== vac14, Protein VAC14 homolog, Danio rerio [Q66L58] ==

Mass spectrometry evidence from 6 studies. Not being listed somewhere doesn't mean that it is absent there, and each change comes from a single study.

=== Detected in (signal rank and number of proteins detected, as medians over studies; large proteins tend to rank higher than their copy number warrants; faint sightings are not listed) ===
- brain: rank 350 of 800 (1 study)
- sperm: rank 1200 of 4700 (1 study)
- retina: rank 890 of 1300 (1 study)
- PAC2 cells: rank 2100 of 6400 (1 study)
- embryo: rank 4100 of 7700 (1 study)
- larval trunk: rank 3900 of 6800 (1 study)